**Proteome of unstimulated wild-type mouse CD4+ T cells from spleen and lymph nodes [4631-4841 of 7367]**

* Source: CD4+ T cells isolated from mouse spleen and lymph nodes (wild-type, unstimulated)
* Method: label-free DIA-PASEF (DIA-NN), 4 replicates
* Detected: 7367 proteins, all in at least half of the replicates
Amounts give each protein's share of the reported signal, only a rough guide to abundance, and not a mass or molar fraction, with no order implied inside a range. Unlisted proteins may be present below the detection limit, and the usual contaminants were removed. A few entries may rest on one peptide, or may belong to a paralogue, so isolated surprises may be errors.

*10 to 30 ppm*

| Symbol | Protein name |
| --- | --- |
| 9130019O22Rik | RIKEN cDNA 9130019O22 gene |
| Aar2 | Protein AAR2 homolog |
| Abhd6 | Monoacylglycerol lipase ABHD6 |
| Adck1 | AarF domain-containing protein kinase 1 |
| Alkbh6 | Probable RNA/DNA demethylase ALKBH6 |
| Als2cl | ALS2 C-terminal-like protein |
| Ammecr1 | Nuclear protein AMMECR1 |
| Ammecr1l | AMMECR1-like protein |
| Arsa | Arylsulfatase A |
| Atp1a2 | Sodium/potassium-transporting ATPase subunit alpha-2 |
| Bcl2 | Apoptosis regulator Bcl-2 |
| Bicd2 | Protein bicaudal D homolog 2 |
| C3 | Complement C3 |
| Cap2 | Adenylyl cyclase-associated protein 2 |
| Card6 | Caspase recruitment domain family, member 6 |
| Ccdc117 | Coiled-coil domain-containing protein 117 |
| Ccny | Cyclin-Y |
| Cd226 | CD226 antigen |
| Cd79b | B-cell antigen receptor complex-associated protein beta chain |
| Cdca7l | Cell division cycle-associated 7-like protein |
| Cdk12 | Cyclin-dependent kinase 12 |
| Cep41 | Centrosomal protein of 41 kDa |
| Clasrp | CLK4-associating serine/arginine rich protein |
| Cmtm7 | CKLF-like MARVEL transmembrane domain-containing protein 7 |
| Cnot6l | CCR4-NOT transcription complex subunit 6-like |
| Cog1 | Conserved oligomeric Golgi complex subunit 1 |
| Cog3 | Conserved oligomeric Golgi complex subunit 3 |
| Coq3 | Ubiquinone biosynthesis O-methyltransferase, mitochondrial |
| Cox20 | Cytochrome c oxidase assembly protein COX20, mitochondrial |
| Crebbp | Histone lysine acetyltransferase CREBBP |
| Crk | Adapter molecule crk |
| Ctse | Cathepsin E |
| Cyfip1 | Cytoplasmic FMR1-interacting protein 1 |
| Dcun1d2 | DCN1-like protein 2 |
| Ddah2 | Putative hydrolase DDAH2 |
| Ddhd2 | Triacylglycerol hydrolase DDHD2 |
| Dglucy | D-glutamate cyclase, mitochondrial |
| Dip2b | Disco-interacting protein 2 homolog B |
| Dnajb5 | DnaJ homolog subfamily B member 5 |
| Dnajc16 | DnaJ homolog subfamily C member 16 |
| Dnph1 | 5-hydroxymethyl-dUMP N-hydrolase |
| Dph6 | Diphthine--ammonia ligase |
| E2f4 | Transcription factor E2F4 |
| E4f1 | Transcription factor E4F1 |
| Eeig1 | Early estrogen-induced gene 1 protein |
| Efr3a | Protein EFR3 homolog A |
| Ehbp1l1 | EH domain-binding protein 1-like protein 1 |
| Eif4e2 | Eukaryotic translation initiation factor 4E type 2 |
| Emc3 | ER membrane protein complex subunit 3 |
| Entpd1 | Ectonucleoside triphosphate diphosphohydrolase 1 |
| Fcho1 | F-BAR domain only protein 1 |
| Filip1 | Filamin-A-interacting protein 1 |
| Foxj3 | Forkhead box protein J3 |
| Foxo1 | Forkhead box protein O1 |
| Gba1 | Lysosomal acid glucosylceramidase |
| Gbp3 | Guanylate-binding protein 3 |
| Gbp5 | Guanylate-binding protein 5 |
| Gcat | 2-amino-3-ketobutyrate coenzyme A ligase, mitochondrial |
| Gcc1 | GRIP and coiled-coil domain-containing protein 1 |
| Gde1 | Glycerophosphodiester phosphodiesterase 1 |
| Gemin6 | Gem-associated protein 6 |
| Gimap6 | GTPase IMAP family member 6 |
| Golgb1 | Golgi autoantigen, golgin subfamily b, macrogolgin 1 |
| Gsk3b | Glycogen synthase kinase-3 beta |
| Gtf2h4 | General transcription factor IIH subunit 4 |
| Haus5 | HAUS augmin-like complex subunit 5 |
| Hemk2 | Methyltransferase HEMK2 |
| Hikeshi | Protein Hikeshi |
| Hvcn1 | Voltage-gated hydrogen channel 1 |
| Iap | IgE-binding protein |
| Ibtk | Inhibitor of Bruton tyrosine kinase |
| Idua | Alpha-L-iduronidase |
| Ifit1bl1 | Interferon-induced protein with tetratricpeptide repeats 1B-like 1 |
| Inf2 | Inverted formin-2 |
| Ing5 | Inhibitor of growth protein 5 |
| Itfg2 | KICSTOR complex protein ITFG2 |
| Itgad | Integrin alpha-D |
| Kctd18 | Potassium channel tetramerisation domain-containing 18 |
| Kdm6a | Lysine-specific demethylase 6A |
| Kif13b | Kinesin family member 13B |
| Klc1 | Kinesin light chain 1 |
| Klc4 | Kinesin light chain 4 |
| Kpna3 | Importin subunit alpha-4 |
| Lipe | Hormone-sensitive lipase |
| Lrrc8a | Volume-regulated anion channel subunit LRRC8A |
| Lsg1 | Large subunit GTPase 1 homolog |
| Ly6d | Lymphocyte antigen 6D |
| Maf1 | Repressor of RNA polymerase III transcription MAF1 homolog |
| Map3k7 | Mitogen-activated protein kinase kinase kinase 7 |
| Map4k4 | Mitogen-activated protein kinase kinase kinase kinase 4 |
| Mast4 | Microtubule-associated serine/threonine-protein kinase 4 |
| Mcpt4 | Mast cell protease 4 |
| Mettl13 | eEF1A lysine and N-terminal methyltransferase |
| Mfge8 | Lactadherin |
| Mfn1 | Mitofusin-1 |
| Mfn2 | Mitofusin-2 |
| Mien1 | Migration and invasion enhancer 1 |
| Mllt1 | Btk-PH-domain binding protein |
| Mmab | Corrinoid adenosyltransferase MMAB |
| Mrpl21 | Large ribosomal subunit protein bL21m |
| Mrpl48 | Large ribosomal subunit protein mL48 |
| Mrpl54 | Large ribosomal subunit protein mL54 |
| Mrps14 | Small ribosomal subunit protein uS14m |
| Mrps21 | Small ribosomal subunit protein bS21m |
| Msantd2 | Myb/SANT-like DNA-binding domain-containing protein 2 |
| Msto1 | Protein misato homolog 1 |
| Mtmr3 | Phosphatidylinositol-3,5-bisphosphate 3-phosphatase MTMR3 |
| N4bp2l1 | NEDD4-binding protein 2-like 1 |
| Ndufb1 | NADH dehydrogenase [ubiquinone] 1 beta subcomplex subunit 1 |
| Neil1 | Endonuclease 8-like 1 |
| Nemp2 | Nuclear envelope integral membrane protein 2 |
| Nfic | Nuclear factor 1 C-type |
| Nfx1 | Transcriptional repressor NF-X1 |
| Nin | Ninein |
| Nkiras2 | NF-kappa-B inhibitor-interacting Ras-like protein 2 |
| Nom1 | Nucleolar MIF4G domain-containing protein 1 |
| Nras | GTPase NRas |
| Nsmce2 | E3 SUMO-protein ligase NSE2 |
| Nucb2 | Nucleobindin-2 |
| Nudt2 | Bis(5'-nucleosyl)-tetraphosphatase [asymmetrical] |
| Nupl2 | Nucleoporin-like 2 |
| Oca2 | P protein |
| Papolg | Poly(A) polymerase gamma |
| Pcgf1 | Polycomb group RING finger protein 1 |
| Pex11b | Peroxisomal membrane protein 11B |
| Pex16 | Peroxisomal membrane protein PEX16 |
| Pih1d1 | PIH1 domain-containing protein 1 |
| Pip4p1 | Type 1 phosphatidylinositol 4,5-bisphosphate 4-phosphatase |
| Pitpnm2 | Membrane-associated phosphatidylinositol transfer protein 2 |
| Pkn2 | Serine/threonine-protein kinase N2 |
| Pms1 | PMS1 homolog 1, mismatch repair system component |
| Pofut2 | GDP-fucose protein O-fucosyltransferase 2 |
| Pola2 | DNA polymerase alpha subunit B |
| Ppp1r21 | Protein phosphatase 1 regulatory subunit 21 |
| Praf2 | PRA1 family protein 2 |
| Psmb5 | Proteasome subunit beta type-5 |
| Ptcd3 | Small ribosomal subunit protein mS39 |
| Rab24 | Ras-related protein Rab-24 |
| Rabl6 | Rab-like protein 6 |
| Racgap1 | Rac GTPase-activating protein 1 |
| Rapgef2 | Rap guanine nucleotide exchange factor 2 |
| Rchy1 | RING finger and CHY zinc finger domain-containing protein 1 |
| Resf1 | Retroelement silencing factor 1 |
| Rex1bd | Required for excision 1-B domain-containing protein |
| Rpusd2 | Pseudouridylate synthase RPUSD2 |
| S100a10 | Protein S100-A10 |
| Sema4a | Semaphorin-4A |
| Sepsecs | O-phosphoseryl-tRNA(Sec) selenium transferase |
| Serpina1d | Alpha-1-antitrypsin 1-4 |
| Sgf29 | SAGA-associated factor 29 |
| Sh2d2a | SH2 domain-containing protein 2A |
| Shprh | E3 ubiquitin-protein ligase SHPRH |
| Sigirr | Single Ig IL-1-related receptor |
| Slc30a7 | Zinc transporter 7 |
| Slc35e1 | Solute carrier family 35 member E1 |
| Slc39a7 | Zinc transporter SLC39A7 |
| Smad4 | Mothers against decapentaplegic homolog 4 |
| Smg7 | Nonsense-mediated mRNA decay factor SMG7 |
| Snx18 | Sorting nexin-18 |
| Sos1 | Son of sevenless homolog 1 |
| Sra1 | Steroid receptor RNA activator 1 |
| Stard7 | StAR-related lipid transfer protein 7, mitochondrial |
| Stau1 | Double-stranded RNA-binding protein Staufen homolog 1 |
| Stx5 | Syntaxin-5 |
| Stxbp1 | Syntaxin-binding protein 1 |
| Suds3 | Sin3 histone deacetylase corepressor complex component SDS3 |
| Susd2 | Sushi domain-containing protein 2 |
| Syvn1 | E3 ubiquitin-protein ligase synoviolin |
| Tacc1 | Transforming acidic coiled-coil-containing protein 1 |
| Taf10 | Transcription initiation factor TFIID subunit 10 |
| Taf3 | Transcription initiation factor TFIID subunit 3 |
| Tars3 | Threonine--tRNA ligase 2, cytoplasmic |
| Tbce | Tubulin-specific chaperone E |
| Tceanc2 | Transcription elongation factor A N-terminal and central domain-containing protein 2 |
| Tcp11l2 | T-complex protein 11-like protein 2 |
| Tespa1 | Protein TESPA1 |
| Tgfb1 | Transforming growth factor beta-1 proprotein |
| Tgfbr2 | TGF-beta receptor type-2 |
| Tgs1 | Trimethylguanosine synthase |
| Timm8a1 | Mitochondrial import inner membrane translocase subunit Tim8 A |
| Tle4 | Transducin-like enhancer protein 4 |
| Tmem161a | Transmembrane protein 161A |
| Tmx2 | Thioredoxin-related transmembrane protein 2 |
| Tnrc6c | Trinucleotide repeat-containing gene 6C protein |
| Tor4a | Torsin-4A |
| Trappc5 | Trafficking protein particle complex subunit 5 |
| Trappc9 | Trafficking protein particle complex subunit 9 |
| Trim14 | Tripartite motif-containing protein 14 |
| Triobp | TRIO and F-actin-binding protein |
| Trmt11 | tRNA (guanine(10)-N(2))-methyltransferase TRMT11 |
| Trub1 | Pseudouridylate synthase TRUB1 |
| Ttc7a | Tetratricopeptide repeat protein 7A |
| U2af1l4 | Splicing factor U2AF 26 kDa subunit |
| Ube2a | Ubiquitin-conjugating enzyme E2 A |
| Ube2d1 | Ubiquitin-conjugating enzyme E2 D1 |
| Ube4a | Ubiquitin conjugation factor E4 A |
| Unk | RING finger protein unkempt homolog |
| Vps13a | Intermembrane lipid transfer protein VPS13A |
| Vps33a | Vacuolar protein sorting-associated protein 33A |
| Vps51 | Vacuolar protein sorting-associated protein 51 homolog |
| Wdhd1 | WD repeat and HMG-box DNA-binding protein 1 |
| Wwox | WW domain-containing oxidoreductase |
| Xaf1 | XIAP-associated factor 1 |
| Yif1b | Protein YIF1B |
| Yrdc | Threonylcarbamoyl-AMP synthase |
| Zdhhc17 | Palmitoyltransferase ZDHHC17 |
| Zhx1 | Zinc fingers and homeoboxes protein 1 |
| Znf281 | Zinc finger protein 281 |
| Znf346 | Zinc finger protein 346 |
| Znf513 | Zinc finger protein 513 |
| Zw10 | Centromere/kinetochore protein zw10 homolog |